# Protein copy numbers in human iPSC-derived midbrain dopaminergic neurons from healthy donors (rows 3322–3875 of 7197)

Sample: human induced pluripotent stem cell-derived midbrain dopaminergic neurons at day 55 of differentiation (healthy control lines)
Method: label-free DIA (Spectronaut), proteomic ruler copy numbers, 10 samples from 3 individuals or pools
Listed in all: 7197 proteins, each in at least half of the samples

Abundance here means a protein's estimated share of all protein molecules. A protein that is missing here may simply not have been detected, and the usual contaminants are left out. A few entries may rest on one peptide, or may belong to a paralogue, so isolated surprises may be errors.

| Rank | Gene | Accession | Share (ppm) |
| --- | --- | --- | --- |
| 3322 | GATAD2B | Q8WXI9 | 12 |
| 3323 | SLC25A14 | O95258 | 12 |
| 3324 | NUP85 | Q9BW27 | 12 |
| 3325 | RWDD1 | Q9H446 | 12 |
| 3326 | PPP1R12A | O14974 | 12 |
| 3327 | IRF3 | Q14653 | 12 |
| 3328 | AKR1C2 | P52895 | 12 |
| 3329 | SELENOI | Q9C0D9 | 12 |
| 3330 | WTAP | Q15007 | 12 |
| 3331 | MINPP1 | Q9UNW1 | 12 |
| 3332 | USP22 | Q9UPT9 | 12 |
| 3333 | MSH6 | P52701 | 12 |
| 3334 | MAFG | O15525 | 12 |
| 3335 | SMYD5 | Q6GMV2 | 12 |
| 3336 | NT5C2 | P49902 | 12 |
| 3337 | NCBP3 | Q53F19 | 12 |
| 3338 | SMPD3 | Q9NY59 | 12 |
| 3339 | NCOA5 | Q9HCD5 | 12 |
| 3340 | GOLGA5 | Q8TBA6 | 12 |
| 3341 | ECI2 | O75521 | 12 |
| 3342 | COMMD7 | Q86VX2 | 12 |
| 3343 | SPAG7 | O75391 | 12 |
| 3344 | UBE2J1 | Q9Y385 | 12 |
| 3345 | NUDT1 | P36639 | 12 |
| 3346 | PODXL2 | Q9NZ53 | 12 |
| 3347 | GPC4 | O75487 | 12 |
| 3348 | SMARCE1 | Q969G3 | 12 |
| 3349 | SYVN1 | Q86TM6 | 12 |
| 3350 | BRIX1 | Q8TDN6 | 12 |
| 3351 | TRIM36 | Q9NQ86 | 12 |
| 3352 | DHRS13 | Q6UX07 | 12 |
| 3353 | METTL14 | Q9HCE5 | 12 |
| 3354 | GPC3 | P51654 | 12 |
| 3355 | GPM6B | Q13491 | 12 |
| 3356 | EML1 | O00423 | 12 |
| 3357 | NABP2 | Q9BQ15 | 12 |
| 3358 | SLC22A17 | Q8WUG5 | 12 |
| 3359 | H6PD | O95479 | 12 |
| 3360 | NIP7 | Q9Y221 | 12 |
| 3361 | HIP1 | O00291 | 12 |
| 3362 | METTL3 | Q86U44 | 12 |
| 3363 | PTRH2 | Q9Y3E5 | 12 |
| 3364 | AMZ2 | Q86W34 | 12 |
| 3365 | GALNT16 | Q8N428 | 12 |
| 3366 | MAIP1 | Q8WWC4 | 12 |
| 3367 | IRF2BPL | Q9H1B7 | 12 |
| 3368 | KATNB1 | Q9BVA0 | 12 |
| 3369 | PPP1R3E | Q9H7J1 | 12 |
| 3370 | ULK1 | O75385 | 12 |
| 3371 | ING4 | Q9UNL4 | 12 |
| 3372 | POU3F2 | P20265 | 12 |
| 3373 | GEMIN6 | Q8WXD5 | 12 |
| 3374 | KIF3A | Q9Y496 | 12 |
| 3375 | HOMER1 | Q86YM7 | 12 |
| 3376 | SHOC2 | Q9UQ13 | 12 |
| 3377 | PPP1R11 | O60927 | 12 |
| 3378 | SRSF12 | Q8WXF0 | 12 |
| 3379 | KDSR | Q06136 | 12 |
| 3380 | ZPR1 | O75312 | 11 |
| 3381 | NMNAT1 | Q9HAN9 | 11 |
| 3382 | ISY1 | Q9ULR0 | 11 |
| 3383 | HOMER3 | Q9NSC5 | 11 |
| 3384 | NUMBL | Q9Y6R0 | 11 |
| 3385 | XPO5 | Q9HAV4 | 11 |
| 3386 | EIF5B | O60841 | 11 |
| 3387 | EXOSC5 | Q9NQT4 | 11 |
| 3388 | MAP2K7 | O14733 | 11 |
| 3389 | SLC35B2 | Q8TB61 | 11 |
| 3390 | DAP3 | P51398 | 11 |
| 3391 | SMAD2 | Q15796 | 11 |
| 3392 | OSCP1 | Q8WVF1 | 11 |
| 3393 | PHF20L1 | A8MW92 | 11 |
| 3394 | THG1L | Q9NWX6 | 11 |
| 3395 | SNX9 | Q9Y5X1 | 11 |
| 3396 | ERC1 | Q8IUD2 | 11 |
| 3397 | WDR44 | Q5JSH3 | 11 |
| 3398 | PRKRIP1 | Q9H875 | 11 |
| 3399 | IMP4 | Q96G21 | 11 |
| 3400 | PICALM | Q13492 | 11 |
| 3401 | CRELD1 | Q96HD1 | 11 |
| 3402 | VAMP7 | P51809 | 11 |
| 3403 | FAM167A | Q96KS9 | 11 |
| 3404 | VPS37D | Q86XT2 | 11 |
| 3405 | TBC1D9B | Q66K14 | 11 |
| 3406 | MED11 | Q9P086 | 11 |
| 3407 | PPP6R3 | Q5H9R7 | 11 |
| 3408 | PES1 | O00541 | 11 |
| 3409 | NOPCHAP1 | Q8N5I9 | 11 |
| 3410 | CHAMP1 | Q96JM3 | 11 |
| 3411 | METTL16 | Q86W50 | 11 |
| 3412 | RBBP5 | Q15291 | 11 |
| 3413 | MSRB2 | Q9Y3D2 | 11 |
| 3414 | CMSS1 | Q9BQ75 | 11 |
| 3415 | ALG9 | Q9H6U8 | 11 |
| 3416 | MINDY1 | Q8N5J2 | 11 |
| 3417 | MCAT | Q8IVS2 | 11 |
| 3418 | SEC22A | Q96IW7 | 11 |
| 3419 | CCZ1B/CCZ1 | P86790 | 11 |
| 3420 | TEAD1 | P28347 | 11 |
| 3421 | OSTF1 | Q92882 | 11 |
| 3422 | TCOF1 | Q13428 | 11 |
| 3423 | ACAA1 | P09110 | 11 |
| 3424 | PCK2 | Q16822 | 11 |
| 3425 | SURF6 | O75683 | 11 |
| 3426 | UQCC1 | Q9NVA1 | 11 |
| 3427 | SEC24A | O95486 | 11 |
| 3428 | USF1 | P22415 | 11 |
| 3429 | PTCD3 | Q96EY7 | 11 |
| 3430 | P4HA2 | O15460 | 11 |
| 3431 | FKBP5 | Q13451 | 11 |
| 3432 | CUL1 | Q13616 | 11 |
| 3433 | ICMT | O60725 | 11 |
| 3434 | RRAGC | Q9HB90 | 11 |
| 3435 | TMEM222 | Q9H0R3 | 11 |
| 3436 | PARVA | Q9NVD7 | 11 |
| 3437 | MLST8 | Q9BVC4 | 11 |
| 3438 | ASPSCR1 | Q9BZE9 | 11 |
| 3439 | GUSB | P08236 | 11 |
| 3440 | PTPRD | P23468 | 11 |
| 3441 | SLC30A1 | Q9Y6M5 | 11 |
| 3442 | RBKS | Q9H477 | 11 |
| 3443 | SLC16A1 | P53985 | 11 |
| 3444 | VTI1A | Q96AJ9 | 11 |
| 3445 | CBLL1 | Q75N03 | 11 |
| 3446 | RABEP1 | Q15276 | 11 |
| 3447 | SPNS1 | Q9H2V7 | 11 |
| 3448 | SLK | Q9H2G2 | 11 |
| 3449 | EDC4 | Q6P2E9 | 11 |
| 3450 | BCL2L13 | Q9BXK5 | 11 |
| 3451 | GULP1 | Q9UBP9 | 11 |
| 3452 | RPP30 | P78346 | 11 |
| 3453 | COQ5 | Q5HYK3 | 11 |
| 3454 | DDX24 | Q9GZR7 | 11 |
| 3455 | FNTB | P49356 | 11 |
| 3456 | AGPS | O00116 | 11 |
| 3457 | POLR2B | P30876 | 11 |
| 3458 | RETREG3 | Q86VR2 | 11 |
| 3459 | MRE11 | P49959 | 11 |
| 3460 | PPT1 | P50897 | 11 |
| 3461 | THAP11 | Q96EK4 | 11 |
| 3462 | COMMD1 | Q8N668 | 11 |
| 3463 | SHPK | Q9UHJ6 | 11 |
| 3464 | LYPD1 | Q8N2G4 | 11 |
| 3465 | F8A1 | P23610 | 11 |
| 3466 | SRGAP2 | O75044 | 11 |
| 3467 | PGPEP1 | Q9NXJ5 | 11 |
| 3468 | FCF1 | Q9Y324 | 11 |
| 3469 | C1QTNF4 | Q9BXJ3 | 11 |
| 3470 | SERPINB9 | P50453 | 11 |
| 3471 | YY1 | P25490 | 11 |
| 3472 | VPS16 | Q9H269 | 11 |
| 3473 | PRMT6 | Q96LA8 | 11 |
| 3474 | DNMT3A | Q9Y6K1 | 11 |
| 3475 | BRD2 | P25440 | 11 |
| 3476 | CDK6 | Q00534 | 11 |
| 3477 | CLPTM1L | Q96KA5 | 11 |
| 3478 | WDR13 | Q9H1Z4 | 11 |
| 3479 | CCDC93 | Q567U6 | 11 |
| 3480 | MIF4GD | A9UHW6 | 11 |
| 3481 | VIPAS39 | Q9H9C1 | 11 |
| 3482 | NUP155 | O75694 | 11 |
| 3483 | ORMDL3 | Q8N138 | 11 |
| 3484 | CHN2 | P52757 | 11 |
| 3485 | MYO18A | Q92614 | 11 |
| 3486 | MYLK | Q15746 | 11 |
| 3487 | TMEM177 | Q53S58 | 11 |
| 3488 | COQ9 | O75208 | 11 |
| 3489 | SON | P18583 | 11 |
| 3490 | SHPRH | Q149N8 | 11 |
| 3491 | BLOC1S4 | Q9NUP1 | 11 |
| 3492 | FLAD1 | Q8NFF5 | 11 |
| 3493 | PNMA1 | Q8ND90 | 11 |
| 3494 | TMEFF1 | Q8IYR6 | 11 |
| 3495 | KYAT1 | Q16773 | 11 |
| 3496 | RCAN3 | Q9UKA8 | 11 |
| 3497 | YTHDF3 | Q7Z739 | 11 |
| 3498 | DDB2 | Q92466 | 11 |
| 3499 | EXOC2 | Q96KP1 | 11 |
| 3500 | ATPAF2 | Q8N5M1 | 11 |
| 3501 | MFN2 | O95140 | 11 |
| 3502 | FKBP10 | Q96AY3 | 11 |
| 3503 | KCTD16 | Q68DU8 | 11 |
| 3504 | WDR48 | Q8TAF3 | 11 |
| 3505 | NKIRAS1 | Q9NYS0 | 11 |
| 3506 | MTMR2 | Q13614 | 11 |
| 3507 | LIX1L | Q8IVB5 | 11 |
| 3508 | EML2 | O95834 | 11 |
| 3509 | MOB3A | Q96BX8 | 11 |
| 3510 | SUPV3L1 | Q8IYB8 | 11 |
| 3511 | THOC7 | Q6I9Y2 | 11 |
| 3512 | SERPINB1 | P30740 | 11 |
| 3513 | DCAF16 | Q9NXF7 | 11 |
| 3514 | TIMM21 | Q9BVV7 | 11 |
| 3515 | PPM1E | Q8WY54 | 11 |
| 3516 | DUSP12 | Q9UNI6 | 11 |
| 3517 | AP3B1 | O00203 | 10 |
| 3518 | STAT5B | P51692 | 10 |
| 3519 | DYNC1I1 | O14576 | 10 |
| 3520 | SPOCK3 | Q9BQ16 | 10 |
| 3521 | OCRL | Q01968 | 10 |
| 3522 | PIGK | Q92643 | 10 |
| 3523 | ZC3HC1 | Q86WB0 | 10 |
| 3524 | LARS2 | Q15031 | 10 |
| 3525 | COL18A1 | P39060 | 10 |
| 3526 | SEZ6L2 | Q6UXD5 | 10 |
| 3527 | EMC1 | Q8N766 | 10 |
| 3528 | GNPNAT1 | Q96EK6 | 10 |
| 3529 | AGPAT5 | Q9NUQ2 | 10 |
| 3530 | RCOR2 | Q8IZ40 | 10 |
| 3531 | UBQLN4 | Q9NRR5 | 10 |
| 3532 | UBE2S | Q16763 | 10 |
| 3533 | ARL4C | P56559 | 10 |
| 3534 | MCM7 | P33993 | 10 |
| 3535 | ARL6 | Q9H0F7 | 10 |
| 3536 | C8orf82 | Q6P1X6 | 10 |
| 3537 | HBS1L | Q9Y450 | 10 |
| 3538 | HLCS | P50747 | 10 |
| 3539 | STAMBP | O95630 | 10 |
| 3540 | NAT10 | Q9H0A0 | 10 |
| 3541 | LIPT2 | A6NK58 | 10 |
| 3542 | MMP15 | P51511 | 10 |
| 3543 | IFT52 | Q9Y366 | 10 |
| 3544 | GPC1 | P35052 | 10 |
| 3545 | ERI1 | Q8IV48 | 10 |
| 3546 | TMX3 | Q96JJ7 | 10 |
| 3547 | PPP3CC | P48454 | 10 |
| 3548 | HMCES | Q96FZ2 | 10 |
| 3549 | HEMK2 | Q9Y5N5 | 10 |
| 3550 | YOD1 | Q5VVQ6 | 10 |
| 3551 | ASCC1 | Q8N9N2 | 10 |
| 3552 | SRRM2 | Q9UQ35 | 10 |
| 3553 | EIF4E2 | O60573 | 10 |
| 3554 | GFRA2 | O00451 | 10 |
| 3555 | B3GLCT | Q6Y288 | 10 |
| 3556 | YPEL5 | P62699 | 10 |
| 3557 | IQSEC1 | Q6DN90 | 10 |
| 3558 | IWS1 | Q96ST2 | 10 |
| 3559 | RIMS3 | Q9UJD0 | 10 |
| 3560 | STX18 | Q9P2W9 | 10 |
| 3561 | P4HTM | Q9NXG6 | 10 |
| 3562 | DLX1 | P56177 | 10 |
| 3563 | HSPA14 | Q0VDF9 | 10 |
| 3564 | MCAM | P43121 | 10 |
| 3565 | RBM26 | Q5T8P6 | 10 |
| 3566 | ACTL6B | O94805 | 10 |
| 3567 | BSN | Q9UPA5 | 10 |
| 3568 | SLC1A2 | P43004 | 10 |
| 3569 | PLEC | Q15149 | 10 |
| 3570 | NIBAN2 | Q96TA1 | 10 |
| 3571 | ZFYVE19 | Q96K21 | 10 |
| 3572 | EIF2B5 | Q13144 | 10 |
| 3573 | ARFGAP1 | Q8N6T3 | 10 |
| 3574 | SLIT2 | O94813 | 10 |
| 3575 | RRP1B | Q14684 | 10 |
| 3576 | MCM2 | P49736 | 10 |
| 3577 | PAPOLA | P51003 | 10 |
| 3578 | SLC27A3 | Q5K4L6 | 10 |
| 3579 | LACTB2 | Q53H82 | 10 |
| 3580 | PRKCE | Q02156 | 10 |
| 3581 | GAN | Q9H2C0 | 10 |
| 3582 | SEPHS2 | Q99611 | 10 |
| 3583 | NGLY1 | Q96IV0 | 10 |
| 3584 | TCEAL7 | Q9BRU2 | 10 |
| 3585 | OTUD6B | Q8N6M0 | 10 |
| 3586 | MPPED2 | Q15777 | 10 |
| 3587 | TRAFD1 | O14545 | 10 |
| 3588 | CCDC90B | Q9GZT6 | 10 |
| 3589 | LRSAM1 | Q6UWE0 | 10 |
| 3590 | CLPTM1 | O96005 | 10 |
| 3591 | PHETA1 | Q8N4B1 | 10 |
| 3592 | CLASP1 | Q7Z460 | 10 |
| 3593 | JMJD7 | P0C870 | 10 |
| 3594 | PTPN9 | P43378 | 10 |
| 3595 | ABCD3 | P28288 | 10 |
| 3596 | ACSL1 | P33121 | 10 |
| 3597 | PWP1 | Q13610 | 10 |
| 3598 | KIAA0513 | O60268 | 10 |
| 3599 | GYS1 | P13807 | 9.9 |
| 3600 | RCAN1 | P53805 | 9.9 |
| 3601 | FUCA1 | P04066 | 9.9 |
| 3602 | TRIM23 | P36406 | 9.9 |
| 3603 | PCIF1 | Q9H4Z3 | 9.9 |
| 3604 | PTEN | P60484 | 9.9 |
| 3605 | UCK2 | Q9BZX2 | 9.9 |
| 3606 | IPO4 | Q8TEX9 | 9.9 |
| 3607 | SEPTIN10 | Q9P0V9 | 9.9 |
| 3608 | NHLRC3 | Q5JS37 | 9.9 |
| 3609 | STRN | O43815 | 9.9 |
| 3610 | SELENOM | Q8WWX9 | 9.9 |
| 3611 | CTTNBP2NL | Q9P2B4 | 9.9 |
| 3612 | APP | P05067 | 9.9 |
| 3613 | MTX3 | Q5HYI7 | 9.9 |
| 3614 | PI4K2A | Q9BTU6 | 9.9 |
| 3615 | USP47 | Q96K76 | 9.8 |
| 3616 | RND3 | P61587 | 9.8 |
| 3617 | PSME3IP1 | Q9GZU8 | 9.8 |
| 3618 | BCL10 | O95999 | 9.8 |
| 3619 | SIRT6 | Q8N6T7 | 9.8 |
| 3620 | ZNF593 | O00488 | 9.8 |
| 3621 | SARAF | Q96BY9 | 9.8 |
| 3622 | MCCC1 | Q96RQ3 | 9.8 |
| 3623 | GALNS | P34059 | 9.8 |
| 3624 | NOL4 | O94818 | 9.8 |
| 3625 | EEF1AKMT2 | Q5JPI9 | 9.8 |
| 3626 | EXOSC7 | Q15024 | 9.8 |
| 3627 | MRPS9 | P82933 | 9.7 |
| 3628 | MACIR | Q96GV9 | 9.7 |
| 3629 | AMN1 | Q8IY45 | 9.7 |
| 3630 | CLCN3 | P51790 | 9.7 |
| 3631 | CYTH2 | Q99418 | 9.7 |
| 3632 | STK38L | Q9Y2H1 | 9.7 |
| 3633 | CLPB | Q9H078 | 9.7 |
| 3634 | HARS2 | P49590 | 9.7 |
| 3635 | SIN3A | Q96ST3 | 9.7 |
| 3636 | KATNAL1 | Q9BW62 | 9.7 |
| 3637 | MFAP2 | P55001 | 9.7 |
| 3638 | RHOT2 | Q8IXI1 | 9.7 |
| 3639 | DMRTA2 | Q96SC8 | 9.7 |
| 3640 | NHEJ1 | Q9H9Q4 | 9.7 |
| 3641 | SLC37A4 | O43826 | 9.7 |
| 3642 | IDS | P22304 | 9.7 |
| 3643 | PDXDC1 | Q6P996 | 9.7 |
| 3644 | EARS2 | Q5JPH6 | 9.7 |
| 3645 | SPTLC1 | O15269 | 9.7 |
| 3646 | PGAP4 | Q9BRR3 | 9.7 |
| 3647 | HSCB | Q8IWL3 | 9.7 |
| 3648 | TOM1 | O60784 | 9.7 |
| 3649 | MAPK9 | P45984 | 9.7 |
| 3650 | MRPS5 | P82675 | 9.7 |
| 3651 | CLTCL1 | P53675 | 9.7 |
| 3652 | CAMK2G | Q13555 | 9.7 |
| 3653 | GLB1 | P16278 | 9.6 |
| 3654 | ARMC8 | Q8IUR7 | 9.6 |
| 3655 | CTR9 | Q6PD62 | 9.6 |
| 3656 | GORASP1 | Q9BQQ3 | 9.6 |
| 3657 | PIP4P2 | Q8N4L2 | 9.6 |
| 3658 | CMIP | Q8IY22 | 9.6 |
| 3659 | PIK3C3 | Q8NEB9 | 9.6 |
| 3660 | USP4 | Q13107 | 9.6 |
| 3661 | NLGN4Y | Q8NFZ3 | 9.6 |
| 3662 | POLR2F | P61218 | 9.6 |
| 3663 | LARP7 | Q4G0J3 | 9.6 |
| 3664 | IKBIP | Q70UQ0 | 9.6 |
| 3665 | ABT1 | Q9ULW3 | 9.6 |
| 3666 | ACBD5 | Q5T8D3 | 9.6 |
| 3667 | CYHR1 | Q6ZMK1 | 9.5 |
| 3668 | ATP9A | O75110 | 9.5 |
| 3669 | ZMAT2 | Q96NC0 | 9.5 |
| 3670 | TTC9B | Q8N6N2 | 9.5 |
| 3671 | TUB | P50607 | 9.5 |
| 3672 | TEX10 | Q9NXF1 | 9.5 |
| 3673 | OSBPL8 | Q9BZF1 | 9.5 |
| 3674 | METTL9 | Q9H1A3 | 9.5 |
| 3675 | PIP5K1C | O60331 | 9.5 |
| 3676 | KIF3B | O15066 | 9.5 |
| 3677 | GK | P32189 | 9.5 |
| 3678 | MRPL3 | P09001 | 9.5 |
| 3679 | FBXL2 | Q9UKC9 | 9.5 |
| 3680 | ZMYND10 | O75800 | 9.5 |
| 3681 | MFGE8 | Q08431 | 9.5 |
| 3682 | AGO3 | Q9H9G7 | 9.5 |
| 3683 | GABPA | Q06546 | 9.5 |
| 3684 | CWC27 | Q6UX04 | 9.5 |
| 3685 | RPAIN | Q86UA6 | 9.5 |
| 3686 | VPS33B | Q9H267 | 9.5 |
| 3687 | NAA16 | Q6N069 | 9.5 |
| 3688 | NCAM2 | O15394 | 9.5 |
| 3689 | PDPR | Q8NCN5 | 9.5 |
| 3690 | CACNB3 | P54284 | 9.5 |
| 3691 | NUP133 | Q8WUM0 | 9.5 |
| 3692 | HUWE1 | Q7Z6Z7 | 9.4 |
| 3693 | CACNB1 | Q02641 | 9.4 |
| 3694 | CLDND1 | Q9NY35 | 9.4 |
| 3695 | DDHD2 | O94830 | 9.4 |
| 3696 | WDR12 | Q9GZL7 | 9.4 |
| 3697 | TBP | P20226 | 9.4 |
| 3698 | MID1 | O15344 | 9.4 |
| 3699 | PHKG2 | P15735 | 9.4 |
| 3700 | TPR | P12270 | 9.4 |
| 3701 | RIOX1 | Q9H6W3 | 9.4 |
| 3702 | CNEP1R1 | Q8N9A8 | 9.4 |
| 3703 | BCS1L | Q9Y276 | 9.4 |
| 3704 | NISCH | Q9Y2I1 | 9.4 |
| 3705 | XRCC4 | Q13426 | 9.4 |
| 3706 | ALKBH4 | Q9NXW9 | 9.4 |
| 3707 | CDC16 | Q13042 | 9.4 |
| 3708 | PRC1 | O43663 | 9.4 |
| 3709 | TARS2 | Q9BW92 | 9.4 |
| 3710 | TIMM29 | Q9BSF4 | 9.3 |
| 3711 | RIT1 | Q92963 | 9.3 |
| 3712 | EEA1 | Q15075 | 9.3 |
| 3713 | UAP1 | Q16222 | 9.3 |
| 3714 | DNALI1 | O14645 | 9.3 |
| 3715 | KIF1A | Q12756 | 9.3 |
| 3716 | OXA1L | Q15070 | 9.3 |
| 3717 | CRYAB | P02511 | 9.3 |
| 3718 | PFKFB2 | O60825 | 9.3 |
| 3719 | ARRB2 | P32121 | 9.3 |
| 3720 | SYNJ1 | O43426 | 9.3 |
| 3721 | PPIP5K2 | O43314 | 9.3 |
| 3722 | AFDN | P55196 | 9.3 |
| 3723 | NAA30 | Q147X3 | 9.3 |
| 3724 | LPCAT3 | Q6P1A2 | 9.3 |
| 3725 | PPT2 | Q9UMR5 | 9.3 |
| 3726 | TMEM126B | Q8IUX1 | 9.3 |
| 3727 | MAZ | P56270 | 9.3 |
| 3728 | RBM15B | Q8NDT2 | 9.3 |
| 3729 | ADNP | Q9H2P0 | 9.3 |
| 3730 | ENDOG | Q14249 | 9.3 |
| 3731 | DDX41 | Q9UJV9 | 9.3 |
| 3732 | GRK6 | P43250 | 9.3 |
| 3733 | SPINT2 | O43291 | 9.2 |
| 3734 | PARL | Q9H300 | 9.2 |
| 3735 | GGA1 | Q9UJY5 | 9.2 |
| 3736 | RNASET2 | O00584 | 9.2 |
| 3737 | UCK1 | Q9HA47 | 9.2 |
| 3738 | NCLN | Q969V3 | 9.2 |
| 3739 | CMTM6 | Q9NX76 | 9.2 |
| 3740 | PLPP6 | Q8IY26 | 9.2 |
| 3741 | PLSCR3 | Q9NRY6 | 9.2 |
| 3742 | NUP210 | Q8TEM1 | 9.2 |
| 3743 | RASSF2 | P50749 | 9.2 |
| 3744 | VPS11 | Q9H270 | 9.2 |
| 3745 | PHF23 | Q9BUL5 | 9.2 |
| 3746 | APBB1 | O00213 | 9.2 |
| 3747 | ATG101 | Q9BSB4 | 9.2 |
| 3748 | SOX2 | P48431 | 9.2 |
| 3749 | PARD6B | Q9BYG5 | 9.2 |
| 3750 | DLK1 | P80370 | 9.2 |
| 3751 | SPART | Q8N0X7 | 9.2 |
| 3752 | JMJD6 | Q6NYC1 | 9.2 |
| 3753 | REEP3 | Q6NUK4 | 9.2 |
| 3754 | JUND | P17535 | 9.1 |
| 3755 | USP9X | Q93008 | 9.1 |
| 3756 | NELFCD | Q8IXH7 | 9.1 |
| 3757 | BORCS6 | Q96GS4 | 9.1 |
| 3758 | DPYD | Q12882 | 9.1 |
| 3759 | DDX50 | Q9BQ39 | 9.1 |
| 3760 | YIPF3 | Q9GZM5 | 9.1 |
| 3761 | NDUFAF7 | Q7L592 | 9.1 |
| 3762 | NFU1 | Q9UMS0 | 9.1 |
| 3763 | ELP1 | O95163 | 9.1 |
| 3764 | SH3GL3 | Q99963 | 9.1 |
| 3765 | FERMT2 | Q96AC1 | 9.1 |
| 3766 | YEATS4 | O95619 | 9.1 |
| 3767 | RRAD | P55042 | 9.1 |
| 3768 | PLEKHA5 | Q9HAU0 | 9.1 |
| 3769 | NUP205 | Q92621 | 9.1 |
| 3770 | ARIH2 | O95376 | 9.1 |
| 3771 | TMEM223 | A0PJW6 | 9.1 |
| 3772 | PEX5 | P50542 | 9.1 |
| 3773 | SCAI | Q8N9R8 | 9.1 |
| 3774 | RNF113A | O15541 | 9 |
| 3775 | VASP | P50552 | 9 |
| 3776 | TYMS | P04818 | 9 |
| 3777 | TMEM38B | Q9NVV0 | 9 |
| 3778 | SLC9A6 | Q92581 | 9 |
| 3779 | PAK4 | O96013 | 9 |
| 3780 | PCSK1N | Q9UHG2 | 9 |
| 3781 | CNOT7 | Q9UIV1 | 9 |
| 3782 | LIG3 | P49916 | 9 |
| 3783 | SCN3B | Q9NY72 | 8.9 |
| 3784 | DDX47 | Q9H0S4 | 8.9 |
| 3785 | FAF1 | Q9UNN5 | 8.9 |
| 3786 | NDFIP1 | Q9BT67 | 8.9 |
| 3787 | UTP23 | Q9BRU9 | 8.9 |
| 3788 | TIMM23/TIMM23B | O14925 | 8.9 |
| 3789 | KIAA1191 | Q96A73 | 8.9 |
| 3790 | HOOK3 | Q86VS8 | 8.9 |
| 3791 | ZC3H14 | Q6PJT7 | 8.9 |
| 3792 | TRAM1 | Q15629 | 8.9 |
| 3793 | ATCAY | Q86WG3 | 8.9 |
| 3794 | C5orf24 | Q7Z6I8 | 8.9 |
| 3795 | NOMO1 | Q15155 | 8.9 |
| 3796 | TBCEL | Q5QJ74 | 8.9 |
| 3797 | PC | P11498 | 8.9 |
| 3798 | PNKD | Q8N490 | 8.9 |
| 3799 | RELA | Q04206 | 8.8 |
| 3800 | C17orf75 | Q9HAS0 | 8.8 |
| 3801 | FMNL2 | Q96PY5 | 8.8 |
| 3802 | LMF2 | Q9BU23 | 8.8 |
| 3803 | CCNYL1 | Q8N7R7 | 8.8 |
| 3804 | PHACTR4 | Q8IZ21 | 8.8 |
| 3805 | NUDT8 | Q8WV74 | 8.8 |
| 3806 | CCDC97 | Q96F63 | 8.8 |
| 3807 | MSTO1 | Q9BUK6 | 8.8 |
| 3808 | SYN3 | O14994 | 8.8 |
| 3809 | MRPS35 | P82673 | 8.8 |
| 3810 | POGZ | Q7Z3K3 | 8.8 |
| 3811 | AARS2 | Q5JTZ9 | 8.8 |
| 3812 | RRP8 | O43159 | 8.8 |
| 3813 | PPP1R8 | Q12972 | 8.8 |
| 3814 | ZC3H11A | O75152 | 8.8 |
| 3815 | PALLD | Q8WX93 | 8.7 |
| 3816 | GGACT | Q9BVM4 | 8.7 |
| 3817 | DLG1 | Q12959 | 8.7 |
| 3818 | PRKAA2 | P54646 | 8.7 |
| 3819 | ASS1 | P00966 | 8.7 |
| 3820 | CNOT2 | Q9NZN8 | 8.7 |
| 3821 | PPP2R2D | Q66LE6 | 8.7 |
| 3822 | GAPVD1 | Q14C86 | 8.7 |
| 3823 | NTHL1 | P78549 | 8.7 |
| 3824 | PDPK1 | O15530 | 8.7 |
| 3825 | MRPL39 | Q9NYK5 | 8.7 |
| 3826 | NIPA1 | Q7RTP0 | 8.7 |
| 3827 | KIAA2013 | Q8IYS2 | 8.7 |
| 3828 | ALDH16A1 | Q8IZ83 | 8.7 |
| 3829 | SMAD4 | Q13485 | 8.7 |
| 3830 | TLCD3B | Q71RH2 | 8.7 |
| 3831 | RPIA | P49247 | 8.6 |
| 3832 | BRD4 | O60885 | 8.6 |
| 3833 | ITGAV | P06756 | 8.6 |
| 3834 | PTK2 | Q05397 | 8.6 |
| 3835 | DIP2B | Q9P265 | 8.6 |
| 3836 | COMMD10 | Q9Y6G5 | 8.6 |
| 3837 | UBAC1 | Q9BSL1 | 8.6 |
| 3838 | VHL | P40337 | 8.6 |
| 3839 | BDH1 | Q02338 | 8.6 |
| 3840 | SULT1A1 | P50225 | 8.6 |
| 3841 | SNIP1 | Q8TAD8 | 8.6 |
| 3842 | RBM15 | Q96T37 | 8.6 |
| 3843 | IBA57 | Q5T440 | 8.6 |
| 3844 | TOM1L2 | Q6ZVM7 | 8.6 |
| 3845 | AKAP17A | Q02040 | 8.6 |
| 3846 | GIPC1 | O14908 | 8.6 |
| 3847 | MAPK12 | P53778 | 8.6 |
| 3848 | CTHRC1 | Q96CG8 | 8.6 |
| 3849 | GCN1 | Q92616 | 8.6 |
| 3850 | APPL2 | Q8NEU8 | 8.6 |
| 3851 | TSPAN6 | O43657 | 8.6 |
| 3852 | BLOC1S5 | Q8TDH9 | 8.6 |
| 3853 | GDE1 | Q9NZC3 | 8.6 |
| 3854 | VPS37A | Q8NEZ2 | 8.5 |
| 3855 | PRP4K | Q13523 | 8.5 |
| 3856 | TMEM115 | Q12893 | 8.5 |
| 3857 | CXXC5 | Q7LFL8 | 8.5 |
| 3858 | NAA38 | Q9BRA0 | 8.5 |
| 3859 | TATDN3 | Q17R31 | 8.5 |
| 3860 | LRATD2 | Q96KN1 | 8.5 |
| 3861 | KIF21B | O75037 | 8.5 |
| 3862 | DIS3 | Q9Y2L1 | 8.5 |
| 3863 | ACAD11 | Q709F0 | 8.5 |
| 3864 | B4GALT7 | Q9UBV7 | 8.5 |
| 3865 | SLC25A21 | Q9BQT8 | 8.5 |
| 3866 | RBSN | Q9H1K0 | 8.5 |
| 3867 | SDC3 | O75056 | 8.5 |
| 3868 | MCM6 | Q14566 | 8.5 |
| 3869 | FAIM | Q9NVQ4 | 8.5 |
| 3870 | IDUA | P35475 | 8.5 |
| 3871 | SAMHD1 | Q9Y3Z3 | 8.5 |
| 3872 | ALG2 | Q9H553 | 8.4 |
| 3873 | FAM20B | O75063 | 8.4 |
| 3874 | LRCH2 | Q5VUJ6 | 8.4 |
| 3875 | ZW10 | O43264 | 8.4 |